== Homo sapiens AKIRIN2 – Akirin-2 ==

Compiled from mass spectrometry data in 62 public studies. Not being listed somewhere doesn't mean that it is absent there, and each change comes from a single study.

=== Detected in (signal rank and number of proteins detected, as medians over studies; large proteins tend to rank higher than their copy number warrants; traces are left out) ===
HEK293 Flp-In cells — rank 870 of 8400 (1 study)
Flp-In 293 cells — rank 2500 of 7700 (1 study)
2-cell embryo — rank 2800 of 6100 (1 study)
MD55A3 cells — rank 3300 of 7700 (1 study)
HepG2 cells — rank 4000 of 8200 (2 studies, 2700 to 5300)
HEK293T cells — rank 4200 of 7200 (3 studies, 3400 to 4500)
Ramos cells — rank 4100 of 6800 (1 study)
VL-17A cells — rank 4200 of 6100 (1 study)
OVCAR-8 cells — rank 4400 of 6600 (1 study)
cancer cell lines — rank 4800 of 7300 (1 study)
OCI-Ly1 cells — rank 5000 of 7900 (1 study)
HT-1080 cells — rank 5100 of 8200 (1 study)
induced pluripotent stem cells — rank 5600 of 8700 (4 studies, 5100 to 6600)
lymphoma cell lines — rank 5800 of 9100 (1 study)
Huh7 cells — rank 6200 of 10000 (2 studies, 5100 to 7300)
HAP1 cells — rank 5600 of 8600 (3 studies, 2300 to 5900)
embryoid bodies — rank 6000 of 9500 (1 study)
SW480 cells — rank 5800 of 8500 (1 study)
KYSE-270 cells — rank 5700 of 8300 (1 study)
HEK293 cells — rank 6200 of 9000 (3 studies, 2000 to 6200)
HCT116 cells — rank 6800 of 11000 (1 study)
1321N1 cells — rank 7200 of 11000 (1 study)

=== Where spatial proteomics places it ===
cytosol, including cytoskeleton — HCC827 cells
nucleus — NCI-H2009 cells
nucleosol — MCF7 cells
proteasome — HEK293 cells

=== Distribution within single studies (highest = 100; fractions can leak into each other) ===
BT-549 cells 100, HCC1599 cells 90, HCC1937 cells 87, MDA-MB-468 cells 72, down to SUM185PE cells 47

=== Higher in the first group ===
MG132 vs untreated, in wild type [cytosolic fraction of human HEK293 cells]: 4× (n=3)
MG132 vs untreated, in Tim8b knockout [cytosolic fraction of human HEK293 cells]: 3.9× (n=3)
MG132 vs untreated, in wild type [human HEK293 cells]: 4.5× (n=3)
MG132 (20 µM, 4 h) vs untreated [human HEK293 Flp-In T-REx cells expressing PSMA4-miniTurbo]: 1.7× (n=4)
chronic heat stress 39 °C for 1 day vs 37 °C, wild type [human HEK293T cells]: 1.7× (n=3)
MG132 vs DMSO in complete medium [human HEK293T cells]: 4.4× (n=4)
MG132 vs DMSO in cysteine-free medium [human HEK293T cells]: 4.3× (n=4)
0.2 mM CoCl2 (24 h) vs untreated [human HEK293T cells]: 2.2× (n=3)
MG132 (from 2 h after infection) vs no MG132, in vaccinia virus infection at 12 h [human HFFF-TERT fibroblasts]: 7.8× (n=3)
elesclomol with CuCl2 vs vehicle (DMSO) [human HT-1080 fibrosarcoma cells]: 1.4× (n=3)
NCGC-6782 (1 µM, 24 h) vs DMSO [human HT-1080 cells]: 2.1× (n=4)
8 uM Bortezomib (4 h) vs untreated, proliferative cells [human IMR90 lung fibroblasts]: 4.4× (n=4)
8 uM Bortezomib (4 h) vs untreated, senescent cells [human IMR90 lung fibroblasts]: 5.6× (n=4)
IFNγ (250 U/ml, 48 h) vs untreated [human MD55A3 melanoma cells]: 3.8× (n=2)

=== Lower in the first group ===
vemurafenib (24 h) vs untreated [human A375 melanoma cells]: 1.6× (n=3)
A. baumannii outer membrane vesicles (100 μg/ml, 3 h) vs PBS [human A549 lung epithelial cells]: 7× (n=5)
Torin vs DMSO [cultured human cells (FamC set)]: 1.5× (n=4)
embryoid body differentiation vs undifferentiated stem cells [embryoid bodies differentiated from human H9 embryonic stem cells vs human H9 embryonic stem cells]: 1.3× (n=3)
embryoid body differentiation vs undifferentiated stem cells [embryoid bodies differentiated from human HS980 embryonic stem cells vs human HS980 embryonic stem cells]: 1.5× (n=3)
gefitinib-resistant HCC827/GR vs parental HCC827 [human HCC827 lung adenocarcinoma cells]: quantified only in HCC827 parental (n=3)
PHD2 and GSTP1 double knockout vs control [human HT29 colorectal cancer cells]: 1.8× (n=3)
day 2 vs day 0 of neuronal differentiation [H9 human embryonic stem cells differentiating into induced neurons by NGN2 induction]: 1.5× (n=2)
day 4 vs day 0 of neuronal differentiation [H9 human embryonic stem cells differentiating into induced neurons by NGN2 induction]: 1.8× (n=2)
day 6 vs day 0 of neuronal differentiation [H9 human embryonic stem cells differentiating into induced neurons by NGN2 induction]: 1.4× (n=2)
day 8 vs day 0 of neuronal differentiation [H9 human embryonic stem cells differentiating into induced neurons by NGN2 induction]: 2.2× (n=2); this study has 2 more such comparisons
day 3 of neuronal differentiation vs undifferentiated iPSCs [human KOLF2.1J iPSCs differentiated into neurons in culture]: 2.3× (n=5)
day 7 of neuronal differentiation vs undifferentiated iPSCs [human KOLF2.1J iPSCs differentiated into neurons in culture]: 3× (n=5)
IFN-γ (24 h) vs no IFN-γ, both with negative control siRNA [human NCI-H1944 lung adenocarcinoma cells]: 1.5× (n=3)
IFN-γ (48 h) vs no IFN-γ, both with negative control siRNA [human NCI-H1944 lung adenocarcinoma cells]: 1.6× (n=3)
IFN-γ (24 h) vs no IFN-γ, both with PTP4A1 siRNA [human NCI-H1944 lung adenocarcinoma cells]: 1.6× (n=3)
IFN-γ (48 h) vs no IFN-γ, both with PTP4A1 siRNA [human NCI-H1944 lung adenocarcinoma cells]: 1.8× (n=3)
ONECUT2 induction with doxycycline vs uninduced [human NCI-H510 small cell lung cancer cells with doxycycline-inducible ONECUT2]: 1.5× (n=4)
vvDD-IL15 vaccinia virus infection vs mock [human PANC-1 pancreatic carcinoma cells]: 1.3× (n=4)
vvDD-IL2 vaccinia virus infection vs mock [human PANC-1 pancreatic carcinoma cells]: 1.6× (n=4)
PRLX-93936 (500 nM, 6 h) vs DMSO [human PANC-1 pancreatic cancer cells]: 1.7× (n=2)
PRLX-93936 (500 nM, 10 h) vs DMSO [human PANC-1 pancreatic cancer cells]: 2.3× (n=3)
5 uM brequinar (24 h) vs DMSO [human PaTu-8988T pancreatic cancer cells]: 1.5× (n=3)
day 3 vs day 0 of neuronal induction, 2D culture [human ReNcell neural stem cells differentiated into neurons]: 3.9× (n=2)
day 8 vs day 0 of neuronal induction, 2D culture [human ReNcell neural stem cells differentiated into neurons]: 4.1× (n=2)
day 18 vs day 0 of neuronal induction, 2D culture [human ReNcell neural stem cells differentiated into neurons]: 2.9× (n=2)
day 3 vs day 0 of neuronal induction, 3D culture [human ReNcell neural stem cells differentiated into neurons]: 2.3× (n=2); this study has 2 more such comparisons
DOT1L inhibitor plus EZH2 inhibitor vs DMSO [human SU-DHL-6 diffuse large B cell lymphoma cells]: 1.5× (n=4)
100 mM ethanol for 48 h vs untreated [human VL-17A cells (HepG2 derivative overexpressing alcohol dehydrogenase and CYP2E1)]: 1.8× (n=5)

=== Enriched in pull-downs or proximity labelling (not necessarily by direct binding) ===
PSMA4-miniTurbo pull-down vs miniTurbo-only control pull-down, both untreated [streptavidin pull-downs of biotinylated proteins from human HEK293 (Flp-In T-REx) cells expressing PSMA4-miniTurbo vs streptavidin pull-downs of biotinylated proteins from human HEK293 (Flp-In T-REx) cells expressing miniTurbo alone]: 5.6× (n=4)

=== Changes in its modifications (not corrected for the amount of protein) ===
S125 phosphorylation (Q53H80): cisplatin for 24 h vs untreated, V5 control cells [human OVCAR5 ovarian cancer cells]: quantified only in V5 untreated (n=4)
S18 phosphorylation (Q53H80): okadaic acid vs untreated [human retinal pigment epithelial cells]: 1.4× higher (n=3)
S18 phosphorylation (Q53H80): DYRK1B-SFB overexpression (doxycycline, 36 h) vs DYRK1B control line [human RPE1 epithelial cells]: 3.4× lower (n=2)
S18 phosphorylation (Q53H80): DYRK1A(WT)-SFB overexpression vs parental [human RPE-1 retinal pigment epithelial cells]: 1.9× lower (n=4)
S18 phosphorylation (Q53H80): kinase-dead DYRK1A(K188R)-SFB vs wild-type DYRK1A-SFB overexpression [human RPE-1 retinal pigment epithelial cells]: 1.9× higher (n=4)
S18 phosphorylation (Q53H80): 10 µM L41 (72 h) vs untreated [human U251 glioblastoma cells]: 1.9× lower (n=4)
S21 phosphorylation (Q53H80): hypoxia and glucose deprivation vs normoxia and glucose-replete [human 5637 bladder cancer cells]: 4.3× lower (n=3)
S21 phosphorylation (Q53H80): MRTX1257 (24 h) vs DMSO [human NCI-H358 lung cancer cells]: 1.8× lower (n=4)
S21 phosphorylation (Q53H80): Salmonella infection (30 min) vs uninfected [human HCT116 cells]: 1.8× lower (n=3)
S21 phosphorylation (Q53H80): activation for 6 h vs unstimulated [human Jurkat T cells]: 1.6× lower (n=3)
S21 phosphorylation (Q53H80): MRTX1257 (24 h) vs DMSO [human MIA PaCa-2 pancreatic cancer cells]: 2× lower (n=4)
S21 phosphorylation (Q53H80): vvDD-IL2 vaccinia virus infection vs mock [human PANC-1 pancreatic carcinoma cells]: 2.3× lower (n=4)
S21 phosphorylation (Q53H80): DYRK1B-SFB overexpression (doxycycline, 36 h) vs DYRK1B control line [human RPE1 epithelial cells]: 3.1× lower (n=2)
S21 phosphorylation (Q53H80): DYRK1A(WT)-SFB overexpression vs parental [human RPE-1 retinal pigment epithelial cells]: 3.5× lower (n=4)
S21 phosphorylation (Q53H80): kinase-dead DYRK1A(K188R)-SFB vs wild-type DYRK1A-SFB overexpression [human RPE-1 retinal pigment epithelial cells]: 3.2× higher (n=4)
S21 phosphorylation (Q53H80): 8 days vs 0 min of differentiation [human pluripotent stem cells differentiating into cerebral organoids]: 1.3× lower (n=4)
S21 phosphorylation (Q53H80): 10 µM L41 (72 h) vs untreated [human U251 glioblastoma cells]: 1.6× lower (n=4)
S57 phosphorylation (Q53H80): 10% serum (10 min) vs untreated [human BT-474 cells]: 1.8× lower (n=4)
S57 phosphorylation (Q53H80): 10% serum (10 min) vs untreated [human DLD-1 cells]: 2.1× lower (n=4)
S57 phosphorylation (Q53H80): vvDD-IL2 vaccinia virus infection vs mock [human PANC-1 pancreatic carcinoma cells]: 1.3× lower (n=4)